# Lysine acetylation in human SGBS cells given MINCH in the presence of the PPARγ antagonist GW9662

MINCH, the primary metabolite of the plasticizer DINCH, is thought to promote fat cell formation mainly by activating PPARγ. To test that dependence, SGBS preadipocytes were pretreated with the PPARγ antagonist GW9662 and then differentiated for 12 days with or without 10 µM MINCH. Acetyl-lysine sites were enriched by immunoaffinity and normalized to their parent protein.

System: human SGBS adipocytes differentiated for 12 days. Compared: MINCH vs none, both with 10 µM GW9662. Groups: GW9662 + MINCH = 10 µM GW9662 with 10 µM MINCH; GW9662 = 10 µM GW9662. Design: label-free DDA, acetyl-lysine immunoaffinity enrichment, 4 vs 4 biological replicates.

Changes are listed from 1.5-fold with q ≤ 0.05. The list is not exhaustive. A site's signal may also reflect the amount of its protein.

Of 802 acetylation sites compared, 5 were higher and 1 lower in “GW9662 + MINCH” than in “GW9662”.

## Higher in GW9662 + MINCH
ACLY_K64 K64 (ATP-citrate synthase): 3.7x, 4/4 agree; AKR1C2_K247 K247 (Aldo-keto reductase family 1 member C2): 3.6x, 4/4 agree; FABP5_K61 K61 (Fatty acid-binding protein 5): 2.7x, 4/4 agree.

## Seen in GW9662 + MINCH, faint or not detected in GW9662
SPDL1_K22 K22 (Protein Spindly): 4/4 replicates; LDHA_K126 K126 (L-lactate dehydrogenase A chain): 4/4 replicates.

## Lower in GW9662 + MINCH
MRPL47_K144 K144 (Large ribosomal subunit protein uL29m): 5.5x, 4/4 agree.

Very few sites differed when PPARγ was blocked, which fits an effect of MINCH that runs largely through this receptor. Sites on ATP-citrate synthase (K64), AKR1C2 (K247) and FABP5 (K61) rose, and an LDHA site was detected only with MINCH.